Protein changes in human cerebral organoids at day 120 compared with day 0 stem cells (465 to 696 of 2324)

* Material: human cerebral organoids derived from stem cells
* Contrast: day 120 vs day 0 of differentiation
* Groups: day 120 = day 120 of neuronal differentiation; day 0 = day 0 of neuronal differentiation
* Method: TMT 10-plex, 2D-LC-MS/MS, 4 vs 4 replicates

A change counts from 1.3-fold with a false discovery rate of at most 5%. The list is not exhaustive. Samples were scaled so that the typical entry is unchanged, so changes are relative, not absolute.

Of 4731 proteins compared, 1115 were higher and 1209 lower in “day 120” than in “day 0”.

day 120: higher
* ARL6IP5 (PRA1 family protein 3) [O75915] [2.4×, 4/4 agree, q=0.0001]
* DNAJC5 (DnaJ homolog subfamily C member 5) [Q9H3Z4] [2.4×, 4/4 agree, q=0.01]
* NCALD (Neurocalcin-delta) [P61601] [2.4×, 4/4 agree, q=0.0007]
* GSTA4 (Glutathione S-transferase A4) [O15217] [2.4×, 4/4 agree, q=0.0002]
* PICALM (Phosphatidylinositol-binding clathrin assembly protein) [Q13492] [2.3×, 4/4 agree, q=0.0002]
* STX1A (Syntaxin-1A) [Q16623] [2.3×, 2/2 agree, q=0.01]
* HECA (Headcase protein homolog) [Q9UBI9] [2.3×, 4/4 agree, q=0.0009]
* GSDME (Gasdermin-E) [O60443] [2.3×, 2/2 agree, q=0.004]
* MOXD1 (DBH-like monooxygenase protein 1) [Q6UVY6] [2.3×, 4/4 agree, q=0.0002]
* SYNJ1 (Synaptojanin-1) [O43426] [2.3×, 4/4 agree, q=0.007]
* GNB1 (Guanine nucleotide-binding protein G(I)/G(S)/G(T) subunit beta-1) [P62873] [2.3×, 4/4 agree, q=0.0002]
* GNAS (Guanine nucleotide-binding protein G(s) subunit alpha isoforms XLas) [Q5JWF2] [2.3×, 4/4 agree, q=0.0009]
* PAFAH1B1 (Platelet-activating factor acetylhydrolase IB subunit beta) [P43034] [2.3×, 4/4 agree, q=3e-05]
* PITPNM1 (Membrane-associated phosphatidylinositol transfer protein 1) [O00562] [2.3×, 4/4 agree, q=0.002]
* ATRIP (ATR-interacting protein) [Q8WXE1] [2.3×, 4/4 agree, q=0.0003]
* TWF1 (Twinfilin-1) [Q12792] [2.3×, 4/4 agree, q=0.0002]
* PCMT1 (Protein-L-isoaspartate(D-aspartate) O-methyltransferase) [P22061] [2.3×, 4/4 agree, q=7e-05]
* SPOCK1 (Testican-1) [Q08629] [2.3×, 3/3 agree, q=0.005]
* ADGRL3 (Latrophilin-3) [E7EMR3] [2.3×, 4/4 agree, q=0.0005]
* EPB41L3 (Band 4.1-like protein 3) [Q9Y2J2] [2.3×, 4/4 agree, q=8e-05]
* MYO5A (Unconventional myosin-Va) [Q9Y4I1] [2.3×, 4/4 agree, q=9e-05]
* GSN (Gelsolin) [P06396] [2.3×, 4/4 agree, q=0.0001]
* NRAP (Nebulin-related-anchoring protein) [Q86VF7] [2.3×, 4/4 agree, q=0.0002]
* CELF4 (CUGBP Elav-like family member 4) [Q9BZC1] [2.3×, 3/3 agree, q=0.001]
* LHPP (Phospholysine phosphohistidine inorganic pyrophosphate phosphatase) [Q9H008] [2.3×, 3/3 agree, q=0.007]
* NSF (Vesicle-fusing ATPase) [P46459] [2.3×, 4/4 agree, q=6e-05]
* PFDN4 (Prefoldin subunit 4) [Q9NQP4] [2.3×, 4/4 agree, q=0.0007]
* PPP3R1 (Calcineurin subunit B type 1) [P63098] [2.2×, 4/4 agree, q=0.0005]
* RAB9B (Ras-related protein Rab-9B) [Q9NP90] [2.2×, 4/4 agree, q=0.0003]
* RAB3A (Ras-related protein Rab-3A) [P20336] [2.2×, 4/4 agree, q=0.0002]
* PGM2L1 (Glucose 1,6-bisphosphate synthase) [Q6PCE3] [2.2×, 4/4 agree, q=0.0004]
* TMEFF1 (Tomoregulin-1) [Q8IYR6] [2.2×, 4/4 agree, q=0.002]
* FGF13 (Fibroblast growth factor 13) [Q92913] [2.2×, 4/4 agree, q=0.0007]
* PNPLA8 (Calcium-independent phospholipase A2-gamma) [Q9NP80] [2.2×, 4/4 agree, q=0.0004]
* EPHB2 (Ephrin type-B receptor 2) [P29323] [2.2×, 4/4 agree, q=0.0007]
* PYGB (Glycogen phosphorylase, brain form) [P11216] [2.2×, 4/4 agree, q=0.0001]
* AASDHPPT (L-aminoadipate-semialdehyde dehydrogenase-phosphopantetheinyl transferase) [Q9NRN7] [2.2×, 4/4 agree, q=5e-05]
* PRAF2 (PRA1 family protein 2) [O60831] [2.2×, 4/4 agree, q=0.0001]
* CFL2 (Cofilin-2) [Q9Y281] [2.2×, 4/4 agree, q=0.0002]
* RHOB (Rho-related GTP-binding protein RhoB) [P62745] [2.2×, 4/4 agree, q=0.002]
* SYN2 (Synapsin-2) [Q92777] [2.2×, 4/4 agree, q=0.0004]
* ARSA (Arylsulfatase A) [P15289] [2.2×, 3/3 agree, q=0.008]
* CLIP3 (CAP-Gly domain-containing linker protein 3) [Q96DZ5] [2.2×, 2/2 agree, q=0.02]
* CADM2 (Cell adhesion molecule 2) [Q8N3J6] [2.2×, 3/3 agree, q=0.003]
* CPE (Carboxypeptidase E) [P16870] [2.2×, 4/4 agree, q=0.001]
* HSPA4L (Heat shock 70 kDa protein 4L) [O95757] [2.2×, 4/4 agree, q=0.0001]
* GUK1 (Guanylate kinase) [Q16774] [2.2×, 3/3 agree, q=0.003]
* AP3B2 (AP-3 complex subunit beta-2) [Q13367] [2.2×, 3/3 agree, q=0.002]
* SERPINE2 (Glia-derived nexin) [P07093] [2.2×, 4/4 agree, q=0.001]
* SLC41A3/SLC41A1/SLC41A2 (Solute carrier family 41 member 3) [Q96GZ6] [2.2×, 3/3 agree, q=0.006]
* SMAP2 (Stromal membrane-associated protein 2) [Q8WU79] [2.2×, 3/3 agree, q=0.008]
* WASF1 (Actin-binding protein WASF1) [Q92558] [2.2×, 4/4 agree, q=0.002]
* CA8 (Carbonic anhydrase-related protein) [P35219] [2.2×, 4/4 agree, q=0.02]
* RAB12 (Ras-related protein Rab-12) [Q6IQ22] [2.2×, 3/3 agree, q=0.002]
* ALDH5A1 (Succinate-semialdehyde dehydrogenase, mitochondrial) [P51649] [2.2×, 4/4 agree, q=0.0006]
* PFKM (ATP-dependent 6-phosphofructokinase, muscle type) [P08237] [2.2×, 4/4 agree, q=5e-05]
* ATL1 (Atlastin-1) [Q8WXF7] [2.2×, 4/4 agree, q=0.0006]
* SH3BGRL (Adapter SH3BGRL) [O75368] [2.2×, 4/4 agree, q=0.003]
* PFN2 (Profilin) [G5E9Q6] [2.2×, 4/4 agree, q=7e-05]
* ANXA1 (Annexin A1) [P04083] [2.2×, 4/4 agree, q=0.004]
* GNG12 (Guanine nucleotide-binding protein G(I)/G(S)/G(O) subunit gamma-12) [Q9UBI6] [2.2×, 4/4 agree, q=0.009]
* GNAI2 (Guanine nucleotide-binding protein G(i) subunit alpha-2) [P04899] [2.2×, 4/4 agree, q=7e-05]
* MAPK8IP3 (C-Jun-amino-terminal kinase-interacting protein 3) [Q9UPT6] [2.2×, 4/4 agree, q=0.0005]
* BRSK1 (Serine/threonine-protein kinase BRSK1) [Q8TDC3] [2.2×, 3/3 agree, q=0.005]
* ACSL6 (Long-chain-fatty-acid--CoA ligase 6) [Q9UKU0] [2.2×, 3/3 agree, q=0.002]
* GATD1 (Glutamine amidotransferase-like class 1 domain-containing protein 1) [Q8NB37] [2.2×, 3/3 agree, q=0.002]
* TBC1D24 (TBC1 domain family member 24) [Q9ULP9] [2.2×, 3/3 agree, q=0.0007]
* DYNLL2 (Dynein light chain 2, cytoplasmic) [Q96FJ2] [2.2×, 4/4 agree, q=0.0004]
* MAP1A (Microtubule-associated protein 1A) [P78559] [2.2×, 4/4 agree, q=0.0005]
* PRKAR2A (cAMP-dependent protein kinase type II-alpha regulatory subunit) [P13861] [2.2×, 4/4 agree, q=7e-05]
* SYN3 (Synapsin-3) [O14994] [2.2×, 3/3 agree, q=0.001]
* CLN5 (Bis(monoacylglycero)phosphate synthase CLN5) [O75503] [2.2×, 4/4 agree, q=0.002]
* PGAM1 (Phosphoglycerate mutase 1) [P18669] [2.1×, 4/4 agree, q=4e-05]
* SFXN3 (Sideroflexin-3) [Q9BWM7] [2.1×, 4/4 agree, q=0.0005]
* PRMT2 (Protein arginine N-methyltransferase 2) [P55345] [2.1×, 3/3 agree, q=0.007]
* RFTN1 (Raftlin) [Q14699] [2.1×, 4/4 agree, q=0.008]
* ADK (Adenosine kinase) [P55263] [2.1×, 4/4 agree, q=0.0001]
* ELAVL2 (ELAV-like protein 2) [Q12926] [2.1×, 4/4 agree, q=0.0002]
* LRRC4B (Leucine-rich repeat-containing protein 4B) [Q9NT99] [2.1×, 4/4 agree, q=0.001]
* MAP1B (Microtubule-associated protein 1B) [P46821] [2.1×, 4/4 agree, q=0.0002]
* SMPD3 (Sphingomyelin phosphodiesterase 3) [Q9NY59] [2.1×, 3/3 agree, q=0.02]
* MAGI3 (Membrane-associated guanylate kinase, WW and PDZ domain-containing protein 3) [Q5TCQ9] [2.1×, 2/2 agree, q=0.01]
* SEPTIN2 (Septin-2) [Q15019] [2.1×, 4/4 agree, q=6e-05]
* RGMA (Repulsive guidance molecule A) [Q96B86] [2.1×, 3/3 agree, q=0.005]
* CTNNA2 (Catenin alpha-2) [P26232] [2.1×, 4/4 agree, q=0.0002]
* SRGAP2 (SLIT-ROBO Rho GTPase-activating protein 2) [O75044] [2.1×, 4/4 agree, q=0.005]
* CAMK2G (Calcium/calmodulin-dependent protein kinase type II subunit gamma) [Q13555] [2.1×, 4/4 agree, q=0.0002]
* CRYZL1 (Quinone oxidoreductase-like protein 1) [O95825] [2.1×, 4/4 agree, q=0.0007]
* AKR7A2 (Aflatoxin B1 aldehyde reductase member 2) [O43488] [2.1×, 4/4 agree, q=0.0006]
* DPP7 (Dipeptidyl peptidase 2) [Q9UHL4] [2.1×, 4/4 agree, q=0.004]
* NADK2 (NAD kinase 2, mitochondrial) [Q4G0N4] [2.1×, 4/4 agree, q=0.001]
* RABEP1 (Rab GTPase-binding effector protein 1) [Q15276] [2.1×, 4/4 agree, q=0.002]
* MAOA (Amine oxidase [flavin-containing] A) [P21397] [2.1×, 4/4 agree, q=0.0003]
* NCKAP1 (Nck-associated protein 1) [Q9Y2A7] [2.1×, 4/4 agree, q=0.0001]
* PCDHGB6 (Protocadherin gamma-B6) [Q9Y5F9] [2.1×, 2/2 agree, q=0.007]
* WDR11 (WD repeat-containing protein 11) [Q9BZH6] [2.1×, 3/3 agree, q=0.008]
* RAD23A (UV excision repair protein RAD23 homolog A) [P54725] [2.1×, 3/3 agree, q=0.006]
* SLC16A3 (Monocarboxylate transporter 4) [O15427] [2.1×, 4/4 agree, q=0.004]
* CAT (Catalase) [P04040] [2.1×, 4/4 agree, q=0.009]
* XPNPEP1 (Xaa-Pro aminopeptidase 1) [Q9NQW7] [2.1×, 4/4 agree, q=0.0001]
* CNTNAP2 (Contactin-associated protein-like 2) [Q9UHC6] [2.1×, 3/3 agree, q=0.003]
* GFRA1 (GDNF family receptor alpha-1) [P56159] [2.1×, 4/4 agree, q=0.001]
* TERF2IP (Telomeric repeat-binding factor 2-interacting protein 1) [Q9NYB0] [2.1×, 4/4 agree, q=0.007]
* GLOD4 [F6TLX2] [2.1×, 4/4 agree, q=0.0002]
* SV2A (Synaptic vesicle glycoprotein 2A) [Q7L0J3] [2.1×, 4/4 agree, q=0.0002]
* PPFIA3 (Liprin-alpha-3) [O75145] [2.1×, 4/4 agree, q=0.005]
* ARL8A (ADP-ribosylation factor-like protein 8A) [Q96BM9] [2.1×, 4/4 agree, q=0.0002]
* GPHN (Gephyrin) [Q9NQX3] [2.1×, 4/4 agree, q=0.0002]
* HDGFL3 (Hepatoma-derived growth factor-related protein 3) [Q9Y3E1] [2.1×, 4/4 agree, q=0.002]
* CORO1A (Coronin-1A) [P31146] [2.1×, 4/4 agree, q=0.006]
* EGFR (Epidermal growth factor receptor) [P00533] [2.1×, 2/2 agree, q=0.02]
* FXYD6 (FXYD domain-containing ion transport regulator 6) [Q9H0Q3] [2.1×, 2/2 agree, q=0.008]
* PKM (Pyruvate kinase PKM) [P14618] [2.1×, 4/4 agree, q=4e-05]
* SLC25A20 (Mitochondrial carnitine/acylcarnitine carrier protein) [O43772] [2.1×, 4/4 agree, q=0.0002]
* STMN3 (Stathmin-3) [Q9NZ72] [2.1×, 2/2 agree, q=0.03]
* WDR37 (WD repeat-containing protein 37) [Q9Y2I8] [2.1×, 4/4 agree, q=0.0002]

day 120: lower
* MTHFD1L (Monofunctional C1-tetrahydrofolate synthase, mitochondrial) [Q6UB35] [2.3×, 4/4 agree, q=7e-05]
* ATP11C (Phospholipid-transporting ATPase IG) [Q8NB49] [2.3×, 4/4 agree, q=0.001]
* LRPPRC (Leucine-rich PPR motif-containing protein, mitochondrial) [P42704] [2.3×, 4/4 agree, q=0.0003]
* CYP51A1 (Lanosterol 14-alpha demethylase) [Q16850] [2.3×, 4/4 agree, q=0.0003]
* MRPS33 (Small ribosomal subunit protein mS33) [Q9Y291] [2.3×, 4/4 agree, q=0.0002]
* SCO1 (Protein SCO1 homolog, mitochondrial) [O75880] [2.3×, 4/4 agree, q=0.001]
* NOL6 (Nucleolar protein 6) [Q9H6R4] [2.3×, 4/4 agree, q=0.0003]
* RRM2 (Ribonucleoside-diphosphate reductase subunit M2) [P31350] [2.3×, 2/2 agree, q=0.005]
* EIF1AX/EIF1AY (Eukaryotic translation initiation factor 1A, X-chromosomal) [P47813] [2.3×, 4/4 agree, q=5e-05]
* CYCS (Cytochrome c) [P99999] [2.3×, 4/4 agree, q=6e-05]
* SELENOI (Ethanolaminephosphotransferase 1) [Q9C0D9] [2.2×, 3/3 agree, q=0.001]
* HAT1 (Histone acetyltransferase type B catalytic subunit) [O14929] [2.2×, 4/4 agree, q=0.0002]
* MYH14 (Myosin-14) [Q7Z406] [2.2×, 4/4 agree, q=0.0004]
* HSPD1 (60 kDa heat shock protein, mitochondrial) [P10809] [2.2×, 4/4 agree, q=3e-05]
* G3BP1 (Ras GTPase-activating protein-binding protein 1) [Q13283] [2.2×, 4/4 agree, q=0.0001]
* RAB3B (Ras-related protein Rab-3B) [P20337] [2.2×, 2/2 agree, q=0.005]
* PRMT1 (Protein arginine N-methyltransferase 1) [Q99873] [2.2×, 4/4 agree, q=4e-05]
* HK2 (Hexokinase-2) [P52789] [2.2×, 4/4 agree, q=0.0002]
* MRPL19 (Large ribosomal subunit protein bL19m) [P49406] [2.2×, 4/4 agree, q=9e-05]
* SPART (Spartin) [Q8N0X7] [2.2×, 4/4 agree, q=0.02]
* TXLNG (Gamma-taxilin) [Q9NUQ3] [2.2×, 4/4 agree, q=0.0003]
* EARS2 (Nondiscriminating glutamyl-tRNA synthetase EARS2, mitochondrial) [Q5JPH6] [2.2×, 4/4 agree, q=0.0002]
* SURF6 (Surfeit locus protein 6) [O75683] [2.2×, 4/4 agree, q=0.02]
* DNAJC7 (DnaJ homolog subfamily C member 7) [Q99615] [2.2×, 4/4 agree, q=0.007]
* UBIAD1 (UbiA prenyltransferase domain-containing protein 1) [Q9Y5Z9] [2.2×, 2/2 agree, q=0.01]
* FLNB (Filamin-B) [O75369] [2.2×, 4/4 agree, q=8e-05]
* NOC2L (Nucleolar complex protein 2 homolog) [Q9Y3T9] [2.2×, 4/4 agree, q=0.0005]
* UTP6 (U3 small nucleolar RNA-associated protein 6 homolog) [Q9NYH9] [2.2×, 3/3 agree, q=0.009]
* MRPS28 (Small ribosomal subunit protein bS1m) [Q9Y2Q9] [2.2×, 2/2 agree, q=0.004]
* MRPL3 (Large ribosomal subunit protein uL3m) [P09001] [2.2×, 4/4 agree, q=0.0003]
* RPL8 (Large ribosomal subunit protein uL2) [P62917] [2.2×, 4/4 agree, q=0.0001]
* SYPL1 (Synaptophysin-like protein 1) [Q16563] [2.2×, 2/2 agree, q=0.002]
* EXOSC1 (Exosome complex component CSL4) [Q9Y3B2] [2.2×, 4/4 agree, q=0.0004]
* RANBP2 (E3 SUMO-protein ligase RanBP2) [P49792] [2.2×, 4/4 agree, q=3e-05]
* QRSL1 (Glutamyl-tRNA(Gln) amidotransferase subunit A, mitochondrial) [Q9H0R6] [2.2×, 2/2 agree, q=0.01]
* MCM6 (DNA replication licensing factor MCM6) [Q14566] [2.2×, 4/4 agree, q=0.0005]
* GOLM1 (Golgi membrane protein 1) [Q8NBJ4] [2.2×, 3/3 agree, q=0.0008]
* HM13 (Signal peptide peptidase) [Q8TCT9] [2.2×, 4/4 agree, q=8e-05]
* MRPL41 (Large ribosomal subunit protein mL41) [Q8IXM3] [2.2×, 3/3 agree, q=0.001]
* DDX5 (Probable ATP-dependent RNA helicase DDX5) [P17844] [2.2×, 4/4 agree, q=3e-05]
* PDCD11 (Protein RRP5 homolog) [Q14690] [2.2×, 4/4 agree, q=7e-05]
* WDR74 (WD repeat-containing protein 74) [Q6RFH5] [2.2×, 4/4 agree, q=0.004]
* ALDH1B1 (Aldehyde dehydrogenase X, mitochondrial) [P30837] [2.2×, 4/4 agree, q=0.0001]
* FASTKD5 (FAST kinase domain-containing protein 5, mitochondrial) [Q7L8L6] [2.2×, 4/4 agree, q=0.0007]
* RCC2 (Protein RCC2) [Q9P258] [2.2×, 4/4 agree, q=0.0002]
* SDF2L1 (Stromal cell-derived factor 2-like protein 1) [Q9HCN8] [2.2×, 2/2 agree, q=0.008]
* TBL3 (Transducin beta-like protein 3) [Q12788] [2.2×, 4/4 agree, q=0.0002]
* MRPS6 (Small ribosomal subunit protein bS6m) [P82932] [2.2×, 3/3 agree, q=0.01]
* HNRNPF (Heterogeneous nuclear ribonucleoprotein F) [P52597] [2.2×, 4/4 agree, q=0.0003]
* NUP133 (Nuclear pore complex protein Nup133) [Q8WUM0] [2.2×, 4/4 agree, q=0.0002]
* MYBBP1A (Myb-binding protein 1A) [Q9BQG0] [2.2×, 4/4 agree, q=7e-05]
* YRDC (Threonylcarbamoyl-AMP synthase) [Q86U90] [2.2×, 3/3 agree, q=0.001]
* DNAJC16 (DnaJ homolog subfamily C member 16) [Q9Y2G8] [2.2×, 2/2 agree, q=0.02]
* SMC4 (Structural maintenance of chromosomes protein 4) [Q9NTJ3] [2.2×, 4/4 agree, q=0.0001]
* ABT1 (Activator of basal transcription 1) [Q9ULW3] [2.2×, 2/2 agree, q=0.01]
* EPPK1 (Epiplakin) [P58107] [2.2×, 4/4 agree, q=0.01]
* DDX54 (ATP-dependent RNA helicase DDX54) [Q8TDD1] [2.2×, 4/4 agree, q=0.001]
* RRP1B (Ribosomal RNA processing protein 1 homolog B) [Q14684] [2.2×, 4/4 agree, q=0.002]
* MRPL49 (Large ribosomal subunit protein mL49) [Q13405] [2.1×, 4/4 agree, q=0.0008]
* BEND3 (BEN domain-containing protein 3) [Q5T5X7] [2.1×, 4/4 agree, q=0.0008]
* FZD2/FZD7 (Frizzled-2) [Q14332] [2.1×, 2/2 agree, q=0.005]
* SUZ12 (Polycomb protein SUZ12) [Q15022] [2.1×, 3/3 agree, q=0.004]
* IMP3 (U3 small nucleolar ribonucleoprotein protein IMP3) [Q9NV31] [2.1×, 3/3 agree, q=0.008]
* MAK16 (Protein MAK16 homolog) [Q9BXY0] [2.1×, 3/3 agree, q=0.0009]
* PNPT1 (Polyribonucleotide nucleotidyltransferase 1, mitochondrial) [Q8TCS8] [2.1×, 4/4 agree, q=8e-05]
* GTF2E1 (General transcription factor IIE subunit 1) [P29083] [2.1×, 3/3 agree, q=0.001]
* SELENON (Selenoprotein N) [Q9NZV5] [2.1×, 3/3 agree, q=0.01]
* NVL (Nuclear valosin-containing protein-like) [O15381] [2.1×, 3/3 agree, q=0.01]
* RPL7A (Large ribosomal subunit protein eL8) [P62424] [2.1×, 4/4 agree, q=0.0001]
* RPL36A/RPL36AL (Large ribosomal subunit protein eL42) [P83881] [2.1×, 3/3 agree, q=0.0005]
* NCAPG (Condensin complex subunit 3) [Q9BPX3] [2.1×, 4/4 agree, q=0.0004]
* CIT (Citron Rho-interacting kinase) [O14578] [2.1×, 4/4 agree, q=0.0005]
* SPINT2 (Kunitz-type protease inhibitor 2) [O43291] [2.1×, 3/3 agree, q=0.003]
* HSPA2 (Heat shock-related 70 kDa protein 2) [P54652] [2.1×, 2/2 agree, q=0.02]
* TMX1 (Thioredoxin-related transmembrane protein 1) [Q9H3N1] [2.1×, 4/4 agree, q=0.0002]
* MRPL24 (Large ribosomal subunit protein uL24m) [Q96A35] [2.1×, 4/4 agree, q=0.003]
* RPL34 (Large ribosomal subunit protein eL34) [P49207] [2.1×, 4/4 agree, q=0.0002]
* ALG6 (Dolichyl pyrophosphate Man9GlcNAc2 alpha-1,3-glucosyltransferase) [Q9Y672] [2.1×, 2/2 agree, q=0.003]
* DNTTIP2 (Deoxynucleotidyltransferase terminal-interacting protein 2) [Q5QJE6] [2.1×, 4/4 agree, q=0.0006]
* P3H1 (Prolyl 3-hydroxylase 1) [Q32P28] [2.1×, 4/4 agree, q=0.0003]
* FDFT1 (Squalene synthase) [P37268] [2.1×, 4/4 agree, q=0.0002]
* HSPA9 (Stress-70 protein, mitochondrial) [P38646] [2.1×, 4/4 agree, q=3e-05]
* HLA-C (HLA class I histocompatibility antigen, C alpha chain) [P10321] [2.1×, 3/3 agree, q=0.008]
* RRP12 (RRP12-like protein) [Q5JTH9] [2.1×, 4/4 agree, q=0.0002]
* MRPL10 (Large ribosomal subunit protein uL10m) [Q7Z7H8] [2.1×, 4/4 agree, q=0.0002]
* MRPS23 (Small ribosomal subunit protein mS23) [Q9Y3D9] [2.1×, 4/4 agree, q=0.0001]
* RPL28 (Large ribosomal subunit protein eL28) [P46779] [2.1×, 4/4 agree, q=0.0001]
* MCU (Calcium uniporter protein, mitochondrial) [Q8NE86] [2.1×, 4/4 agree, q=0.0003]
* ALDH18A1 (Delta-1-pyrroline-5-carboxylate synthase) [P54886] [2.1×, 4/4 agree, q=5e-05]
* POLR1C (DNA-directed RNA polymerases I and III subunit RPAC1) [O15160] [2.1×, 4/4 agree, q=0.001]
* PRORP (Mitochondrial ribonuclease P catalytic subunit) [O15091] [2.1×, 2/2 agree, q=0.02]
* SPTLC2 (Serine palmitoyltransferase 2) [O15270] [2.1×, 3/3 agree, q=0.01]
* DNAJB12 (DnaJ homolog subfamily B member 12) [Q9NXW2] [2.1×, 3/3 agree, q=0.01]
* NSA2 (Ribosome biogenesis protein NSA2 homolog) [O95478] [2.1×, 3/3 agree, q=0.003]
* ATPAF1 (ATP synthase mitochondrial F1 complex assembly factor 1) [Q5TC12] [2.1×, 4/4 agree, q=0.0003]
* OAT (Ornithine aminotransferase, mitochondrial) [P04181] [2.1×, 4/4 agree, q=0.0005]
* ANAPC7 (Anaphase-promoting complex subunit 7) [Q9UJX3] [2.1×, 3/3 agree, q=0.0009]
* POLD3 (DNA polymerase delta subunit 3) [Q15054] [2.1×, 3/3 agree, q=0.007]
* MRPL18 (Large ribosomal subunit protein uL18m) [Q9H0U6] [2.1×, 3/3 agree, q=0.002]
* COA7 (Cytochrome c oxidase assembly factor 7) [Q96BR5] [2.1×, 4/4 agree, q=0.001]
* CRTAP (Cartilage-associated protein) [O75718] [2.1×, 4/4 agree, q=9e-05]
* TIMM17B (Mitochondrial import inner membrane translocase subunit Tim17-B) [O60830] [2.1×, 4/4 agree, q=0.001]
* CLPX (ATP-dependent clpX-like chaperone, mitochondrial) [O76031] [2.1×, 2/2 agree, q=0.003]
* RPL7L1 (Ribosomal protein uL30-like) [Q6DKI1] [2.1×, 4/4 agree, q=0.004]
* VASP (Vasodilator-stimulated phosphoprotein) [P50552] [2.1×, 3/3 agree, q=0.002]
* RPL21 (Large ribosomal subunit protein eL21) [P46778] [2.1×, 4/4 agree, q=0.0001]
* MRPL15 (Large ribosomal subunit protein uL15m) [Q9P015] [2.1×, 4/4 agree, q=9e-05]
* EPHX1 (Epoxide hydrolase 1) [P07099] [2.1×, 4/4 agree, q=0.0002]
* MRPS22 (Small ribosomal subunit protein mS22) [P82650] [2.1×, 4/4 agree, q=0.0004]
* HCCS (Holocytochrome c-type synthase) [P53701] [2.1×, 2/2 agree, q=0.02]
* EBNA1BP2 (Probable rRNA-processing protein EBP2) [Q99848] [2×, 4/4 agree, q=0.0001]
* TJP1 (Tight junction protein 1) [Q07157] [2×, 4/4 agree, q=0.0002]
* GFM1 (Elongation factor G, mitochondrial) [Q96RP9] [2×, 4/4 agree, q=9e-05]
* RPL36 (Large ribosomal subunit protein eL36) [Q9Y3U8] [2×, 4/4 agree, q=0.0006]
* CDCA8 (Borealin) [Q53HL2] [2×, 2/2 agree, q=0.02]
* PTBP1 (Polypyrimidine tract-binding protein 1) [P26599] [2×, 4/4 agree, q=0.0003]